Homo sapiens Grainyhead-like protein 3 homolog (GRHL3)

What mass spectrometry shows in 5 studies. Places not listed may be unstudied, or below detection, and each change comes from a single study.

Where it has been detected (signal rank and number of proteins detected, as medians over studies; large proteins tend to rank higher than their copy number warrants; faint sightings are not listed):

hESC-derived organoids  rank 4400 of 7200 (1 study)
head and neck squamous cell carcinoma tumor  rank 5900 of 9200 (1 study)

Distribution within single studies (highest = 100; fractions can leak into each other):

HCC1187 cells 100, HCC1954 cells 73, SK-BR-3 cells 66, HCC1937 cells 66, down to BT-549 cells 46
HCC1599 cells 100, MDA-MB-453 cells 51, MDA-MB-468 cells 41, SUM185PE cells 36, down to MDA-MB-231 cells 28

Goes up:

hypoxia vs normoxia, both at pH 7.4 [human SW1222 colorectal cancer cells]: 1.9× (n=3)
hypoxia vs normoxia, both at pH 6.4 [human SW1222 colorectal cancer cells]: 1.8× (n=3)